Title: Metabolites identified in pooled tissues of soybean (Glycine max)

Extracts from several soybean (Glycine max) tissues were analysed together by liquid chromatography with tandem mass spectrometry. Compounds were named by matching their fragmentation spectra against reference libraries. This gives a qualitative reference list of small molecules found in the plant rather than measured amounts.

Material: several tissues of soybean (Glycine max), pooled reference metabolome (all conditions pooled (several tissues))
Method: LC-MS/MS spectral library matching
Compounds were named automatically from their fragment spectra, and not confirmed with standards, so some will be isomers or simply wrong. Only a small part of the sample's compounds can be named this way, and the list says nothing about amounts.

12-Hydroxyjasmonic acid
2-Isopropylmalic acid
3'-Dephosphocoenzyme A
4-Hydroxyphenylethanol
4-Oxododecanedioic acid
5'-Methylthioadenosine
Adenine
Agmatine
Arginine
Choline
Citric acid
FMN
Glu-Tyr
Glutamic acid
Glycerophosphocholine
Guanosine
Histidine
Indole-3-acetyl-tryptophan
Kynurenine
Loliolide
Malic acid
Mucic acid
N-Acetylphenylalanine
N-Acetyltryptophan
N6-Succinyladenosine
Pantothenic acid
Phenylalanine
Riboflavin
S-Adenosylhomocysteine
Sinapic acid
Syringic acid
Tetrahydroharman-3-carboxylic acid
Thiamine
Thr-Phe
Threonic acid
Trp-Trp
Tryptophan
Tyrosine

Most identifications are central metabolites: aromatic and other amino acids, organic acids such as citric and malic acid, and B vitamins and cofactors including riboflavin, FMN, thiamine and pantothenic acid. Plant-specific compounds include the phenolic acids sinapic and syringic acid, the jasmonate catabolite 12-hydroxyjasmonic acid, the auxin conjugate indole-3-acetyl-tryptophan and loliolide. The tissues were pooled, so no compound can be assigned to a particular organ, and library matching leaves some names tentative.